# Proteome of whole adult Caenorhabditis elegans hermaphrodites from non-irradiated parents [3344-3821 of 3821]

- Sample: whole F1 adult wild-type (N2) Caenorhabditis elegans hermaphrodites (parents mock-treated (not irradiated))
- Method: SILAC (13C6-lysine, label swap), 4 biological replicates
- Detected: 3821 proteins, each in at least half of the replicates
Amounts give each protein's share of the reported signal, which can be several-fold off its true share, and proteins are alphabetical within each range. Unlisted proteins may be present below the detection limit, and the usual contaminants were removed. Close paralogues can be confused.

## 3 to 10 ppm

| Symbol | Protein name |
| --- | --- |
| aman-2 | Alpha-mannosidase |
| ant-1.3 | Mitochondrial adenine nucleotide translocase 1.3 |
| aps-1 | Protein APS-1 |
| ari-1.1 | E3 ubiquitin-protein ligase ari-1.1 |
| arr-1 | Beta-arrestin arr-1 |
| atg-7 | Protein ATG-7 |
| attf-6 | Protein ATTF-6 |
| B0336.13 | Transcription initiation factor IIA small chain homolog |
| bcl-7 | BCL7-like protein |
| bet-2 | Protein BET-2, isoform b |
| bra-2 | Protein BRA-2 |
| C01G8.1 | Protein C01G8.1, isoform b |
| C18E3.5 | Protein C18E3.5 |
| C26B9.3 | Protein C26B9.3 |
| C36E6.1 | Protein C36E6.1, isoform b |
| C44H4.4 | Protein C44H4.4 |
| C45E5.1 | Protein C45E5.1 |
| C50F4.1 | Protein C50F4.1 |
| C52B11.5 | Protein C52B11.5 |
| C55A6.3 | Protein C55A6.3 |
| cacn-1 | Splicing factor Cactin |
| cec-4 | Chromo domain-containing protein cec-4 |
| ceeh-1 | Epoxide hydrolase 1 |
| CELE_D2005.4 | Protein D2005.4 |
| CELE_F02D8.4 | Protein F02D8.4 |
| CELE_F09F7.5 | Protein F09F7.5, isoform c |
| CELE_F10E9.11 | Protein F10E9.11 |
| CELE_F14B4.2 | Hexokinase |
| CELE_F17C11.12 | Protein F17C11.12, isoform b |
| CELE_F22G12.4 | Protein F22G12.4, isoform a |
| CELE_F41B4.1 | Protein F41B4.1 |
| CELE_F41E6.12 | Protein F41E6.12 |
| CELE_F42A10.6 | Protein F42A10.6 |
| CELE_F44E5.4 | Protein F44E5.4 |
| CELE_F53F4.14 | Protein F53F4.14 |
| CELE_F55A11.6 | Protein F55A11.6, isoform b |
| CELE_F56B3.11 | Protein F56B3.11, isoform a |
| CELE_H19N07.3 | Protein H19N07.3, isoform a |
| CELE_H27A22.1 | Protein H27A22.1, isoform a |
| CELE_K08D8.6 | Protein K08D8.6, isoform b |
| CELE_M4.1 | Protein M4.1, isoform a |
| CELE_R08B4.3 | Protein R08B4.3 |
| CELE_R11G1.6 | Protein R11G1.6, isoform d |
| CELE_T10E9.4 | Protein T10E9.4 |
| CELE_T20F10.2 | Protein T20F10.2, isoform b |
| CELE_T24B8.4 | Protein T24B8.4, isoform a |
| CELE_T26E3.4 | Protein T26E3.4 |
| CELE_T27F6.7 | Protein T27F6.7 |
| CELE_T28D6.7 | Protein T28D6.7 |
| CELE_W02H5.8 | Protein W02H5.8 |
| CELE_W05B5.1 | Protein W05B5.1, isoform a |
| CELE_W05F2.6 | Protein W05F2.6 |
| CELE_W06E11.1 | Protein W06E11.1 |
| CELE_Y106G6D.8 | Protein Y106G6D.8 |
| CELE_Y38E10A.17 | Protein Y38E10A.17 |
| CELE_Y48A6B.7 | Protein Y48A6B.7 |
| CELE_Y48G1C.9 | Protein Y48G1C.9 |
| CELE_Y49E10.21 | Protein Y49E10.21, isoform b |
| CELE_ZC434.7 | Protein ZC434.7, isoform b |
| cerk-1 | Ceramide kinase 1 |
| ckb-4 | Protein CKB-4 |
| cnnm-1 | Metal transporter cnnm-1 |
| crn-2 | Cell death-related nuclease 2 |
| cua-1 | Protein CUA-1, isoform b |
| denn-4 | Protein DENN-4, isoform e |
| dnj-22 | Protein DNJ-22 |
| dpy-28 | Condensin complex subunit 1 |
| eat-16 | Protein EAT-16, isoform b |
| ech-1.1 | Protein ECH-1 |
| ego-2 | Enhancer of glp-1 |
| ergo-1 | Piwi-like protein ergo-1 |
| F42H10.6 | Putative esterase F42H10.6 |
| faah-2 | Protein FAAH-2 |
| fbxl-3 | Putative RNA-binding protein EEED8.10 |
| frg-1 | Protein FRG1 homolog |
| gkow-1 | G-patch domain and KOW motifs-containing protein homolog 1 |
| gpcp-2 | Putative glycerophosphocholine phosphodiesterase GPCPD1 homolog 2 |
| ina-1 | Integrin alpha ina-1 |
| kdin-1 | Protein KDIN-1, isoform b |
| knl-3 | Protein KNL-3 |
| lact-4 | Protein LACT-4 |
| lact-9 | Protein LACT-9, isoform a |
| let-363 | Target of rapamycin homolog |
| lgc-32 | Protein LGC-32 |
| lgg-2 | Protein lgg-2 |
| maa-1 | Protein MAA-1 |
| mig-2 | Protein MIG-2 |
| mvb-12 | Protein MVB-12 |
| ncam-1 | Protein NCAM-1, isoform b |
| nhr-49 | Nuclear hormone receptor family member nhr-49 |
| nrde-3 | Nuclear RNAi defective-3 protein |
| obr-3 | Protein OBR-3, isoform a |
| obr-4 | Oxysterol-binding protein |
| pghm-1 | Probable peptidylglycine alpha-hydroxylating monooxygenase 1 |
| pig-1 | Maternal embryonic leucine zipper kinase |
| pkc-3 | Protein kinase C-like 3 |
| pri-2 | DNA primase large subunit |
| prx-12 | Peroxisome assembly protein 12 |
| rpc-25 | Protein RPC-25 |
| rrp-8 | Ribosomal RNA-processing protein 8 |
| rsd-2 | Protein RSD-2, isoform b |
| sdpn-1 | Protein SDPN-1, isoform a |
| sec-10 | Exocyst complex component 5 |
| sec-16A.1 | Protein transport protein sec-16A.1 |
| sec-6 | Exocyst complex component 3 |
| smu-1 | Smu-1 suppressor of mec-8 and unc-52 protein |
| snfc-5 | Protein SNFC-5 |
| srp-2 | Protein SRP-2 |
| ssl-1 | Helicase ssl-1 |
| syp-1 | Protein SYP-1 |
| T19C3.4 | Uncharacterized protein T19C3.4 |
| teg-1 | Protein TEG-1 |
| trxr-1 | Thioredoxin reductase 1 |
| txbp-3 | Tax1-binding protein 3 homolog |
| ubr-5 | Protein F36A2.13 |
| vps-33.1 | Vacuolar protein sorting-associated protein 33A |
| wapl-1 | Wings apart-like protein homolog 1 |

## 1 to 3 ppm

| Symbol | Protein name |
| --- | --- |
| aagr-1 | Protein AAGR-1 |
| aakb-1 | Protein AAKB-1 |
| acn-1 | Inactive angiotensin-converting enzyme-related protein |
| acox-1.2 | Acyl-coenzyme A oxidase acox-1.2 |
| algn-11 | GDP-Man:Man(3)GlcNAc(2)-PP-Dol alpha-1,2-mannosyltransferase |
| anat-1 | Protein ANAT-1, isoform a |
| apd-3 | AP-3 complex subunit delta |
| apl-1 | Amyloid-beta-like protein |
| aspm-1 | Protein ASPM-1 |
| atg-11 | Protein ATG-11 |
| atx-3 | Ataxin-3 homolog |
| B0001.2 | Protein B0001.2 |
| B0507.2 | BRO1 domain-containing protein BROX homolog |
| C01B10.10 | Protein C01B10.10 |
| C05C12.5 | Protein C05C12.5 |
| C05D9.9 | Protein C05D9.9, isoform b |
| C06H5.6 | Protein C06H5.6, isoform b |
| C08F8.3 | Protein C08F8.3, isoform a |
| C10C5.4 | Aminoacylase-1 |
| C13B4.1 | Protein C13B4.1, isoform b |
| C16A11.2 | Protein C16A11.2, isoform b |
| C17H12.4 | Protein C17H12.4 |
| C23H4.3 | Protein C23H4.3 |
| C25E10.12 | UPF0046 protein C25E10.12 |
| C29F7.1 | Protein C29F7.1 |
| C30B5.4 | Protein C30B5.4 |
| C30F12.2 | Protein C30F12.2 |
| C30F12.5 | Protein C30F12.5, isoform a |
| C32D5.10 | Uncharacterized RING finger protein C32D5.10 |
| C33F10.12 | Protein C33F10.12 |
| C41G11.1 | Protein C41G11.1, isoform b |
| C46A5.6 | Protein C46A5.6 |
| C46C2.5 | Protein C46C2.5 |
| C49A9.5 | Protein C49A9.5 |
| C49H3.9 | Protein C49H3.9 |
| C50D2.7 | Probable ADP-dependent glucokinase |
| C53D5.5 | Protein C53D5.5, isoform b |
| C56E6.9 | Protein C56E6.9 |
| ccdc-55 | Nuclear speckle splicing regulatory protein 1 homolog |
| ced-2 | Cell death abnormality protein 2 |
| ced-6 | Cell death protein 6 |
| ced-7 | ABC transporter ced-7 |
| cel-1 | mRNA-capping enzyme |
| CELE_D1081.7 | Protein D1081.7, isoform b |
| CELE_D2045.9 | Protein D2045.9 |
| CELE_DC2.5 | Protein DC2.5 |
| CELE_E01B7.1 | Protein E01B7.1 |
| CELE_F02C12.1 | Protein F02C12.1 |
| CELE_F08G12.2 | Protein F08G12.2 |
| CELE_F12F6.1 | Protein F12F6.1 |
| CELE_F15E6.6 | Protein F15E6.6 |
| CELE_F25H8.1 | Protein F25H8.1, isoform b |
| CELE_F25H9.6 | Protein F25H9.6 |
| CELE_F30A10.9 | Protein F30A10.9 |
| CELE_F33G12.3 | Protein F33G12.3 |
| CELE_F33H2.2 | Protein F33H2.2 |
| CELE_F36A2.9 | Protein F36A2.9, isoform a |
| CELE_F36F2.1 | Protein F36F2.1, isoform a |
| CELE_F37C4.6 | Protein F37C4.6, isoform a |
| CELE_F40F4.7 | Protein F40F4.7 |
| CELE_F41E6.5 | Protein F41E6.5, isoform a |
| CELE_F43G9.12 | Protein F43G9.12, isoform a |
| CELE_F45F2.10 | Protein F45F2.10 |
| CELE_F52H2.5 | Protein F52H2.5 |
| CELE_F56D5.6 | Protein F56D5.6, isoform b |
| CELE_F56G4.4 | Protein F56G4.4 |
| CELE_F58B3.4 | Protein F58B3.4 |
| CELE_F58B3.6 | Protein F58B3.6 |
| CELE_F58E6.5 | Major sperm protein |
| CELE_F59A2.5 | Protein F59A2.5 |
| CELE_H04M03.3 | Protein H04M03.3 |
| CELE_H20J04.4 | Protein H20J04.4, isoform b |
| CELE_H28G03.2 | Protein H28G03.2, isoform c |
| CELE_K02F6.7 | Protein K02F6.7 |
| CELE_M01F1.4 | Protein M01F1.4, isoform b |
| CELE_M01G12.9 | Protein M01G12.9 |
| CELE_R07E5.11 | Protein R07E5.11 |
| CELE_R12E2.2 | Protein R12E2.2 |
| CELE_R13D11.4 | Protein R13D11.4 |
| CELE_R17.3 | Protein R17.3 |
| CELE_T02B5.3 | Protein T02B5.3 |
| CELE_T04A11.2 | Protein T04A11.2 |
| CELE_T04C9.1 | Protein T04C9.1, isoform b |
| CELE_T05A7.1 | Protein T05A7.1 |
| CELE_T05E12.6 | Protein T05E12.6, isoform a |
| CELE_T08B1.1 | Protein T08B1.1 |
| CELE_T08B2.5 | Protein T08B2.5, isoform g |
| CELE_T10B10.3 | Protein T10B10.3 |
| CELE_T10H9.8 | Protein T10H9.8 |
| CELE_T11G6.5 | Protein T11G6.5, isoform a |
| CELE_T12A2.1 | Protein T12A2.1 |
| CELE_T19A5.1 | Protein T19A5.1 |
| CELE_T21C9.6 | Protein T21C9.6 |
| CELE_T22H9.1 | Protein T22H9.1 |
| CELE_T23G7.3 | Protein T23G7.3 |
| CELE_T23H2.3 | Protein T23H2.3 |
| CELE_W02G9.3 | Protein W02G9.3 |
| CELE_W04B5.5 | Protein W04B5.5 |
| CELE_W04D2.6 | Protein W04D2.6, isoform a |
| CELE_W04E12.7 | Protein W04E12.7 |
| CELE_W06B4.1 | Protein W06B4.1 |
| CELE_W06B4.2 | Protein W06B4.2 |
| CELE_W09G3.7 | Protein W09G3.7, isoform a |
| CELE_Y105E8A.24 | Protein Y105E8A.24, isoform b |
| CELE_Y106G6D.7 | Protein Y106G6D.7 |
| CELE_Y106G6H.5 | Protein Y106G6H.5 |
| CELE_Y17G7B.10 | Protein Y17G7B.10, isoform a |
| CELE_Y17G9B.5 | Protein Y17G9B.5 |
| CELE_Y37A1B.17 | Protein Y37A1B.17, isoform c |
| CELE_Y38C1AA.14 | Protein Y38C1AA.14, isoform a |
| CELE_Y38F2AR.3 | Protein Y38F2AR.3, isoform a |
| CELE_Y39A1A.22 | Protein Y39A1A.22 |
| CELE_Y39B6A.10 | Protein Y39B6A.10 |
| CELE_Y41D4B.26 | Protein Y41D4B.26 |
| CELE_Y41E3.11 | Protein Y41E3.11, isoform a |
| CELE_Y45F3A.9 | Protein Y45F3A.9 |
| CELE_Y50D4C.3 | Protein Y50D4C.3 |
| CELE_Y54G2A.75 | Protein Y54G2A.75 |
| CELE_Y61A9LA.3 | Protein Y61A9LA.3, isoform c |
| CELE_Y69A2AR.16 | Protein Y69A2AR.16, isoform c |
| CELE_Y71F9AL.12 | Protein Y71F9AL.12 |
| CELE_Y71H2AM.15 | Protein Y71H2AM.15, isoform b |
| CELE_Y71H2B.1 | Protein Y71H2B.1 |
| CELE_Y71H2B.5 | Protein Y71H2B.5 |
| CELE_Y75B8A.14 | Protein Y75B8A.14 |
| CELE_Y94H6A.3 | Protein Y94H6A.3 |
| CELE_Y97E10AL.2 | Protein Y97E10AL.2 |
| CELE_ZC449.8 | Protein ZC449.8 |
| CELE_ZK1055.6 | Protein ZK1055.6, isoform a |
| CELE_ZK742.3 | Protein ZK742.3 |
| cht-1 | Probable endochitinase |
| cids-2 | Protein CIDS-2, isoform b |
| clec-266 | Protein CLEC-266, isoform c |
| cnt-1 | Arf-GAP with ANK repeat and PH domain-containing protein cnt-1 |
| cogc-5 | Protein COGC-5 |
| cogc-6 | Conserved oligomeric Golgi complex subunit 6 |
| cogc-8 | Conserved oligomeric Golgi complex subunit 8 |
| coh-1 | Protein COH-1 |
| col-20 | Protein COL-20 |
| cpr-3 | Cathepsin B-like cysteine proteinase 3 |
| crh-1 | CREB homolog crh-1 |
| cup-4 | Acetylcholine receptor-like protein cup-4 |
| cyk-3 | Ubiquitin carboxyl-terminal hydrolase cyk-3 |
| cyn-8 | Peptidyl-prolyl cis-trans isomerase 8 |
| cyp-13A5 | Putative cytochrome P450 CYP13A5 |
| cyp-33c8 | Protein CYP-33C8 |
| cyp-35a4 | Protein CYP-35A4 |
| cyp-35b1 | Protein CYP-35B1 |
| cyp-37a1 | Protein CYP-37A1 |
| daf-15 | Protein DAF-15, isoform a |
| dao-2 | Protein DAO-2 |
| dcap-2 | m7GpppN-mRNA hydrolase dcap-2 |
| dec-7 | Defecation cycle abnormal dec-7 |
| dhfr-1 | Putative dihydrofolate reductase |
| dhs-4 | Protein DHS-4 |
| dnj-17 | Protein DNJ-17 |
| dox-1 | Protein DOX-1 |
| dpl-1 | Transcription factor dpl-1 |
| dpy-14 | COLlagen structural |
| dpy-27 | Chromosome condensation protein dpy-27 |
| eat-17 | Rab GTPase-activating protein eat-17 |
| efk-1 | Eukaryotic elongation factor 2 kinase |
| egl-18 | Putative transcription factor egl-18 |
| ekl-4 | Protein EKL-4, isoform a |
| enpp-1 | Ectonucleotide pyrophosphatase/phosphodiesterase C27A7.1 |
| erh-1 | Enhancer of rudimentary homolog |
| F40B5.2 | Putative metallophosphoesterase F40B5.2 |
| farl-11 | Protein FARL-11 |
| fbxa-65 | Protein FBXA-65 |
| frm-5.2 | Protein FRM-5.2 |
| ftn-1 | Ferritin |
| gad-1 | Gastrulation defective protein 1 |
| gbh-1 | Probable gamma-butyrobetaine dioxygenase |
| gei-4 | Protein GEI-4, isoform c |
| gex-2 | Cytoplasmic FMR1-interacting protein homolog |
| gfi-2 | Protein GFI-2, isoform a |
| gpx-7 | Glutathione peroxidase |
| grd-6 | Protein GRD-6 |
| grl-7 | Protein GRL-7, isoform b |
| hch-1 | Zinc metalloproteinase nas-34 |
| hda-5 | Protein HDA-5 |
| hira-1 | Protein HIRA |
| hpo-11 | Protein HPO-11 |
| ifa-3 | Intermediate filament protein ifa-3 |
| igcm-3 | Protein IGCM-3, isoform b |
| inx-3 | Innexin-3 |
| lact-3 | Protein LACT-3 |
| lam-3 | Laminin subunit alpha lam-3 |
| lem-4 | Ankyrin repeat and LEM domain-containing protein 2 homolog |
| let-526 | Protein LET-526, isoform d |
| lin-28 | Protein lin-28 |
| lin-41 | Protein lin-41 |
| lipl-7 | Lipase |
| lnp-1 | Endoplasmic reticulum junction formation protein lunapark-1 |
| lys-7 | Lysozyme-like protein 7 |
| mbd-2 | Methyl-binding protein-2 |
| mcd-1 | Modifier of cell death |
| mcu-1 | Calcium uniporter protein, mitochondrial |
| mdt-6 | Mediator of RNA polymerase II transcription subunit 6 |
| mei-2 | Meiotic spindle formation protein 2 |
| mob-4 | MOB-like protein phocein |
| mrp-2 | Protein MRP-2 |
| mrp-3 | Protein MRP-3 |
| mrps-23 | Small ribosomal subunit protein mS23 |
| mspn-1 | Mitochondrial sorting homolog |
| mua-3 | Transmembrane cell adhesion receptor mua-3 |
| nit-1 | Protein NIT-1 |
| numr-1 | Protein NUMR-1 |
| orc-3 | Protein ORC-3 |
| orc-5 | Protein ORC-5, isoform a |
| parp-2 | Poly [ADP-ribose] polymerase 2 |
| pbo-4 | Na(+)/H(+) exchanger protein 7 |
| pgal-1 | Probable peptidyl-alpha-hydroxyglycine alpha-amidating lyase pgal-1 |
| pgp-8 | Protein PGP-8 |
| ptr-21 | Protein PTR-21 |
| R166.3 | Uncharacterized protein R166.3 |
| rab-33 | Ras-related protein Rab-33 |
| rab-39 | Ras-related protein rab-39 |
| rad-50 | DNA repair protein rad-50 |
| rbc-1 | Protein RBC-1, isoform a |
| rbc-2 | Protein RBC-2 |
| rfip-1 | Protein F55C12.1, isoform c |
| rga-1 | Protein RGA-1, isoform b |
| rig-3 | Neuronal immunoglobulin domain-containing protein rig-3 |
| rpb-11 | Probable DNA-directed RNA polymerase II subunit RPB11 |
| scc-2 | Nipped-B-like protein scc-2 |
| sec-8 | Exocyst complex component 4 |
| shc-1 | SHC-transforming protein homolog 1 |
| smg-8 | Nonsense-mediated mRNA decay factor SMG8 |
| smgl-1 | Protein SMGL-1 |
| snt-1 | Synaptotagmin-1 |
| soc-2 | Leucine-rich repeat protein soc-2 |
| sod-4 | Extracellular superoxide dismutase [Cu-Zn] |
| spon-1 | Protein SPON-1 |
| spr-5 | Lysine-specific histone demethylase 1 |
| sql-1 | Protein SQL-1, isoform a |
| sqst-1 | Protein SQST-1, isoform a |
| sqv-1 | Protein SQV-1, isoform b |
| stip-1 | Septin and tuftelin-interacting protein 1 homolog |
| sup-35 | Protein SUP-35 |
| sym-1 | Protein SYM-1 |
| syp-2 | Protein SYP-2 |
| syx-3 | Putative syntaxin-3 |
| tads-1 | Protein TADS-1 |
| tag-250 | Putative protein tag-250 |
| tag-262 | Protein TAG-262 |
| tag-322 | Protein TAG-322 |
| tbb-6 | Protein TBB-6 |
| tbc-15 | Protein TBC-15 |
| tbg-1 | Tubulin gamma chain |
| tes-1 | Protein TES-1 |
| tra-3 | Calpain-5 |
| trcs-2 | Protein TRCS-2 |
| trpp-4 | Protein TRPP-4 |
| trpp-8 | Trafficking protein particle complex subunit 8 |
| ttb-1 | Transcription initiation factor IIB |
| ttc-7 | Protein Y39A3CR.3, isoform a |
| ttr-21 | Protein TTR-21 |
| ttr-3 | Transthyretin-like protein 3 |
| ttr-50 | Protein TTR-50 |
| ugt-16 | Protein UGT-16 |
| ugt-29 | Protein UGT-29, isoform b |
| ulp-1 | Sentrin-specific protease |
| ulp-2 | Ubiquitin-like protease 2 |
| unc-101 | AP-1 complex subunit mu-1-I |
| unc-96 | Protein UNC-96, isoform a |
| ung-1 | Uracil-DNA glycosylase |
| vps-45 | Protein VPS-45, isoform a |
| wars-2 | Tryptophan--tRNA ligase, mitochondrial |
| XG314 | Protein W01C8.5, isoform a |
| xpb-1 | Protein XPB-1 |
| Y106G6E.4 | Probable 5-formyltetrahydrofolate cyclo-ligase |
| Y18D10A.3 | NAD(P)H-hydrate epimerase |
| yap-1 | Yes-associated protein homolog 1 |
| ZK512.8 | Uncharacterized protein ZK512.8 |
| zmp-3 | Matrix metalloproteinase-C |

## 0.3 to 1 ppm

| Gene | Protein |
| --- | --- |
| B0310.1 | Uncharacterized protein B0310.1 |
| B0361.3 | Uncharacterized protein B0361.3 |
| B0507.10 | Protein B0507.10 |
| bgal-1 | Beta-galactosidase |
| C07D10.5 | Protein C07D10.5 |
| C34C6.4 | Protein C34C6.4 |
| C34D10.2 | Protein C34D10.2, isoform a |
| C46F11.4 | Protein C46F11.4 |
| cab-1 | Protein cab-1 |
| capg-1 | Condensin complex subunit capg-1 |
| casy-1 | Calsyntenin-1 |
| ccm-3 | Programmed cell death protein 10 homolog |
| CELE_F11D5.1 | Protein F11D5.1, isoform c |
| CELE_F11E6.7 | Protein F11E6.7 |
| CELE_F13B6.3 | Protein F13B6.3 |
| CELE_F20D6.5 | Protein F20D6.5 |
| CELE_F20G2.3 | Protein F20G2.3, isoform a |
| CELE_F25E2.3 | Protein F25E2.3 |
| CELE_F54D10.7 | Protein F54D10.7 |
| CELE_F57B10.8 | Protein F57B10.8 |
| CELE_H08J11.2 | Protein H08J11.2 |
| CELE_K08D12.3 | Protein K08D12.3, isoform a |
| CELE_K09E9.3 | Protein K09E9.3 |
| CELE_T23G11.11 | Protein T23G11.11 |
| CELE_T24B8.7 | Ubiquitin carboxyl-terminal hydrolase |
| CELE_Y104H12D.2 | Protein Y104H12D.2 |
| CELE_Y105E8A.21 | Protein Y105E8A.21, isoform a |
| CELE_Y106G6A.4 | Protein Y106G6A.4 |
| CELE_Y111B2A.2 | Protein Y111B2A.2 |
| CELE_Y12A6A.1 | Protein Y12A6A.1 |
| CELE_Y45G5AM.7 | Protein Y45G5AM.7 |
| CELE_Y49A10A.2 | Protein Y49A10A.2 |
| CELE_Y52B11A.10 | Protein Y52B11A.10 |
| CELE_Y54E10A.12 | Protein Y54E10A.12 |
| cft-1 | Protein CFT-1 |
| chd-7 | Protein CHD-7 |
| cir-1 | CBF1-interacting co-repressor CIR N-terminal domain-containing protein |
| clec-222 | Protein CLEC-222 |
| clec-54 | Protein CLEC-54 |
| dpy-31 | Zinc metalloproteinase dpy-31 |
| dys-1 | Dystrophin-1 |
| esyt-2 | Protein ESYT-2, isoform a |
| ethe-1 | Protein ETHE-1 |
| fbxa-156 | Protein FBXA-156 |
| fkb-7 | Protein FKB-7 |
| fmo-2 | Dimethylaniline monooxygenase |
| fre-1 | NADPH-dependent diflavin oxidoreductase 1 |
| gfl-1 | Protein GFL-1 |
| grl-21 | Protein GRL-21 |
| gst-12 | Protein GST-12 |
| hum-2 | Protein HUM-2, isoform a |
| igdb-1/igdb-2 | Ig-like and fibronectin type-III domain-containing protein 1 |
| lin-36 | Protein lin-36 |
| lin-54 | Protein lin-54 |
| lpr-6 | Protein LPR-6, isoform b |
| lsy-27 | Zinc finger protein lsy-27 |
| mlt-8 | Protein MLT-8 |
| mnp-1 | Matrix non-peptidase homolog 1 |
| moc-3 | Adenylyltransferase and sulfurtransferase MOCS3 |
| nsun-4 | 5-cytosine rRNA methyltransferase nsun-4 |
| nsy-1 | Mitogen-activated protein kinase kinase kinase nsy-1 |
| pak-1 | Serine/threonine-protein kinase pak-1 |
| pdk-1 | 3-phosphoinositide-dependent protein kinase 1 |
| pix-1 | Protein PIX-1, isoform a |
| pmp-4 | Protein PMP-4 |
| pri-1 | DNA primase small subunit |
| rbpl-1 | Protein RBPL-1, isoform a |
| rpap-2 | Putative RNA polymerase II subunit B1 CTD phosphatase rpap-2 |
| sfxn-2 | Sideroflexin |
| skr-7 | Protein SKR-7 |
| sqv-5 | Chondroitin sulfate synthase sqv-5 |
| suds-3 | Protein SUDS-3 |
| tbc-11 | Rab GTPase-activating protein tbc-11 |
| trpp-5 | Protein TRPP-5 |
| ttr-7 | Protein TTR-7 |
| wdr-48 | WD repeat-containing protein 48 homolog |

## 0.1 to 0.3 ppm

| Gene | Description |
| --- | --- |
| asah-1 | Acid ceramidase |
| C07H6.4 | Protein C07H6.4 |
| mab-20 | Semaphorin-2A |
| mlt-9 | Protein MLT-9, isoform b |
| mut-7 | Exonuclease mut-7 |
| R04B3.2 | Putative N(4)-(beta-N-acetylglucosaminyl)-L-asparaginase |
| skr-5 | Protein SKR-5 |
| syd-2 | Liprin-alpha |

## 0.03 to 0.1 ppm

| Gene | Protein name |
| --- | --- |
| clec-190 | Protein CLEC-190 |